I79_021848, Telomere-associated protein RIF1, Cricetulus griseus

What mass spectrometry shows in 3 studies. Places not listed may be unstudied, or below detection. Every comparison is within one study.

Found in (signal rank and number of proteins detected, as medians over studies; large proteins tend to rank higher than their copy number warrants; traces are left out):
  CHO-K1GS cells [#680 of 4700 (1 study)]
  CHO-K1 cells [#2000 of 4400 (3 studies, 840 to 2200)]

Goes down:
  stationary phase (168 h) vs exponential growth phase (96 h), in non-antibody-producing CHO-K1GS cells grown in shake-flask culture: 1.9-fold (n=4)